Angiogenic factor with G patch and FHA domains 1 (AGGF1) in Homo sapiens

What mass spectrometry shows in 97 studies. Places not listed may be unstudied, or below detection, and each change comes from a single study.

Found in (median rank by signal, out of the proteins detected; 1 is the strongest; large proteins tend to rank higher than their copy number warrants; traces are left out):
- RCC4 cells; rank 1300 of 6300 (1 study)
- peripheral blood leukemia cells; rank 2100 of 5500 (1 study)
- BLM cells; rank 2800 of 7700 (1 study)
- Jurkat cells; rank 3000 of 8100 (4 studies, 2900 to 5700)
- SK-MEL-28 cells; rank 3600 of 11000 (1 study)
- A431 cells; rank 3200 of 7900 (1 study)
- LPS141 cells; rank 3300 of 8200 (1 study)
- KYSE-270 cells; rank 3600 of 8300 (1 study)
- SK-MEL-147 cells; rank 3500 of 8000 (1 study)
- peripheral blood AML blasts; rank 2900 of 5500 (1 study)
- SK-MEL-2 cells; rank 3500 of 8000 (1 study)
- Ramos cells; rank 3200 of 6600 (1 study)
- NCI-H2030 cells; rank 3600 of 7900 (1 study)
- OCI-Ly1 cells; rank 3600 of 7900 (1 study)
- HepG2 cells; rank 4000 of 8900 (2 studies, 3500 to 4400)
- SU.86.86 cells; rank 3800 of 7900 (1 study)
- NCI-H1975 cells; rank 3900 of 7900 (1 study)
- HEK293T cells; rank 3900 of 7600 (5 studies, 2400 to 6800)
- IMR-90 cells; rank 4200 of 8500 (1 study)
- TT cells; rank 4100 of 8100 (1 study)
- A375 cells; rank 4100 of 7900 (2 studies, 2300 to 5900)
- KBM-7 cells; rank 4100 of 7500 (1 study)
- NB1 cells; rank 4300 of 8300 (2 studies, 4100 to 4400)
- A549 cells; rank 4300 of 8000 (6 studies, 350 to 5900)
- K562 cells; rank 4200 of 7500 (1 study)
- MDA-MB-468 cells; rank 5100 of 11000 (1 study)
- SH-SY5Y cells; rank 4700 of 9000 (4 studies, 3000 to 6000)
- U937 cells; rank 4200 of 7300 (1 study)
- MEL202 R625G-DEG cells; rank 4400 of 7900 (1 study)
- 1321N1 cells; rank 5300 of 11000 (1 study)
- A549 cells (Homo sapiens with Simian adenovirus Y25 with Severe acute respiratory syndrome coronavirus 2); rank 4200 of 6400 (1 study)
- KM12 cells; rank 4300 of 6700 (1 study)
- A549 cells (Homo sapiens with Influenza A virus); rank 4900 of 8800 (2 studies, 4200 to 5600)
- TIG-3 cells; rank 4300 of 6700 (1 study)
- Flp-In T-REx 293 cells; rank 4800 of 8300 (1 study)
- glioma stem cells; rank 4900 of 8500 (2 studies, 4800 to 5000)
- GP2d cells; rank 4200 of 6200 (1 study)
- MDA-MB-231 cells; rank 4700 of 7700 (3 studies, 3400 to 6400)
- BT-20 cells; rank 4800 of 8100 (1 study)
- MAST109 cells; rank 5000 of 8700 (1 study)
- Mast97 cells; rank 5000 of 8700 (1 study)
- LM2 cells; rank 4600 of 7400 (1 study)
- Ewing sarcoma cells; rank 4600 of 7300 (1 study)
- MEG-01 cells; rank 4700 of 7400 (1 study)
- COR-L24 cells; rank 5100 of 8500 (1 study)
- HEK293 cells; rank 5200 of 8700 (5 studies, 3400 to 5400)
- ARPE-19 cells; rank 5100 of 8300 (1 study)
- MIA PaCa-2 cells; rank 4800 of 7400 (2 studies, 4000 to 5600)
- iPSC-derived midbrain progenitor cells; rank 4600 of 6700 (1 study)
- glioblastoma cells; rank 4800 of 7200 (1 study)
- KCNR cells; rank 5300 of 8700 (1 study)
- colorectal tumor; rank 5700 of 10000 (1 study)
- HCT116 cells; rank 4900 of 7200 (5 studies, 2400 to 6100)
- MCF-7 cells; rank 5000 of 7300 (6 studies, 4100 to 5800)
- prostate cancer cells; rank 5700 of 9600 (1 study)
- SUM159PT cells; rank 5000 of 7200 (1 study)
- lymphoma cell lines; rank 5800 of 9100 (1 study)
- embryoid bodies; rank 6000 of 9500 (1 study)
- induced pluripotent stem cells; rank 5800 of 8800 (2 studies, 5700 to 5900)
- SNU-C5 cells; rank 5500 of 8000 (1 study)
- HT-1080 cells; rank 5800 of 8900 (1 study)
- SNU-C5 cells (Homo sapiens with Escherichia coli); rank 6000 of 9100 (1 study)
- T-REx-293 cells; rank 6100 of 8900 (1 study)
- Merkel cell carcinoma xenograft tumor (Homo sapiens with Mus musculus); rank 6700 of 11000 (1 study)
- LS180 cells; rank 6800 of 11000 (1 study)
- Huh7 cells; rank 6700 of 10000 (2 studies, 6500 to 6800)

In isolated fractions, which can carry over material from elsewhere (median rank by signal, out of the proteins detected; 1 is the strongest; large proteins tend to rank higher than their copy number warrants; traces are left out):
- Man-13 embryonic stem cells, culture medium; rank 480 of 2300 (1 study)

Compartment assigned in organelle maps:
- nucleus (UniProt gives cytoplasm and secreted); NCI-H1568 cells, NCI-H1975 cells, NCI-H2009 cells, NCI-H727 cells
- nucleosol (UniProt gives cytoplasm and secreted); HCC827 cells, MCF7 cells, NCI-H322 cells

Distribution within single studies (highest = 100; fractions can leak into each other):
- LCC2 cells 100, MCF7 cells 100, BT-549 cells 75, HCC1187 cells 73, down to SK-BR-3 cells 56
- T47D cells 100, MCF7 cells 91, CAL-51 cells 79, MDA-MB-157 cells 66, down to HCC1143 cells 50
- KYSE-270 cells 100, SU.86.86 cells 87, TT cells 76, COR-L24 cells 35
- BLM cells 100, Jurkat cells 87, MCF7 cells 82, A431 cells 82, down to K562 cells 38

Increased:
- EBV infection (4 days) vs uninfected [primary B cells isolated from human peripheral blood and cultured]: 1.3x (n=3)
- indisulam (24 h) vs DMSO [human HCT116 cells]: 2.4x (n=6)
- radioresistant vs parental (radiosensitive) [human MDA-MB-231 triple-negative breast cancer cells]: 1.5x (n=3)
- JNJ-64619178 plus indisulam (96 h) vs DMSO [human PSN1 pancreatic cancer cells]: 1.5x (n=8)
- 10 µM TBBPA vs DMSO (8 days) [in vitro differentiated human SGBS adipocytes]: 1.9x (n=4)
- 10 µM TBBPS vs DMSO (8 days) [in vitro differentiated human SGBS adipocytes]: 2.5x (n=4)
- 10 µM TCBPA vs DMSO (8 days) [in vitro differentiated human SGBS adipocytes]: 1.8x (n=4)
- 2% DMSO vs N2B27 medium without DMSO [human naive pluripotent stem cells differentiated in 2D culture toward trophectoderm]: 1.7x

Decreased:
- Torin2 (24 h) vs DMSO [human HMC3 microglial cells]: 1.6x (n=3)
- Inflachromene (5 days) vs untreated [proliferative early-passage human IMR90 lung fibroblasts]: 1.7x (n=3)
- serum starvation (0.01% FBS, 1 day) vs complete medium [proliferative early-passage human IMR90 lung fibroblasts]: 1.9x (n=3)
- Ngn2-induced neurons (18 days) vs hiPSCs [human hiPSC-derived Ngn2-induced neurons vs human hiPSCs]: 7.8x (n=2)
- day 1 vs day 0 of neuronal differentiation [H9 human embryonic stem cells differentiating into induced neurons by NGN2 induction]: 2.5x (n=2)
- day 2 vs day 0 of neuronal differentiation [H9 human embryonic stem cells differentiating into induced neurons by NGN2 induction]: 2.5x (n=2)
- day 4 vs day 0 of neuronal differentiation [H9 human embryonic stem cells differentiating into induced neurons by NGN2 induction]: 2.4x (n=2)
- day 6 vs day 0 of neuronal differentiation [H9 human embryonic stem cells differentiating into induced neurons by NGN2 induction]: 3.1x (n=2)
- day 12 vs day 0 of neuronal differentiation [H9 human embryonic stem cells differentiating into induced neurons by NGN2 induction]: 2.2x (n=2)
- day 14 of neuronal induction vs undifferentiated iPSCs [human iPSC-derived cells carrying doxycycline-inducible NGN2, cultured feeder-free]: 2.5x (n=3)
- day 17 of differentiation vs day 0 [human induced pluripotent stem cells differentiated into keratinocytes in culture]: 1.7x (n=5)
- day 7 of neuronal differentiation vs undifferentiated iPSCs [human KOLF2.1J iPSCs differentiated into neurons in culture]: 3.9x (n=5)
- day 10 of neuronal differentiation vs undifferentiated iPSCs [human KOLF2.1J iPSCs differentiated into neurons in culture]: 3x (n=5)
- tamoxifen-resistant (TAMR) vs parental, both serum-starved and unstimulated [human MCF7 breast cancer cells]: 1.7x (n=3)
- palbociclib (7 days) vs DMSO, in serum-containing medium [human MDA-MB-231 breast cancer cells]: 1.8x (n=2)
- palbociclib (7 days) vs DMSO, serum-free medium for the last 24 h [human MDA-MB-231 breast cancer cells]: 1.6x (n=3)
- JPH203 vs untreated [human MIA PaCa-2 pancreatic cancer cells]: 1.5x (n=3)
- E14 (1 µM, 18 h) vs DMSO [human MM.1S multiple myeloma cells]: 1.6x (n=4)
- 5 uM brequinar (24 h) vs DMSO [human PaTu-8988T pancreatic cancer cells]: 1.3x (n=3)
- hypoxia vs normoxia, both at pH 6.4 [human SW1222 colorectal cancer cells]: 2.4x (n=3)
- acidic pH 6.4 vs pH 7.4, both in hypoxia [human SW1222 colorectal cancer cells]: 2.6x (n=3)

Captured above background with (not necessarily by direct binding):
- His-VAPA pull-down vs His-GFP alone [His-tag pull-downs from cultured human cells]: quantified only in VAPA bait (n=4)
- BirA*-PHF21A pull-down vs BirA*-NLS [streptavidin pull-downs from human HEK293T cells transiently expressing BirA* fusion proteins]: 6.8x (n=3)

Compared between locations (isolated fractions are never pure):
- nuclear fraction vs cytoplasmic fraction [Homo sapiens HEK293F cells]: quantified only in nucleus input (n=4)

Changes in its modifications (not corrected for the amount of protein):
- S11 phosphorylation (Q8N302): doxycycline-induced KRAS G12D vs vehicle [human iPSC-derived alveolar epithelial type 2 cells carrying doxycycline-inducible KRAS G12D]: 1.4x lower (n=4)
- S171 phosphorylation (Q8N302): MRTX1257 (24 h) vs DMSO [human MIA PaCa-2 pancreatic cancer cells]: 1.4x higher (n=4)
- S344 phosphorylation (Q8N302): cisplatin for 24 h vs untreated, V5 control cells [human OVCAR5 ovarian cancer cells]: 2.6x lower (n=4)
- S667 phosphorylation (Q8N302): 10% serum (10 min) vs untreated [human cardiac myocytes (HCM) in culture]: 1.8x lower (n=4)
- S667 phosphorylation (Q8N302): 10% serum (10 min) vs untreated [human HaCaT cells]: 16x higher (n=4)
- S7 phosphorylation (Q8N302): doxycycline-induced KRAS G12D vs vehicle [human iPSC-derived alveolar epithelial type 2 cells carrying doxycycline-inducible KRAS G12D]: 1.4x lower (n=4)
- S7 and/or S11 phosphorylation (Q8N302): LB-100 (4 µM, 12 h) vs untreated [human SW-480 colorectal adenocarcinoma cells]: 2.3x lower (n=4)
- T16 phosphorylation (Q8N302): 10% serum (10 min) vs untreated [human DLD-1 cells]: 5.5x higher (n=4)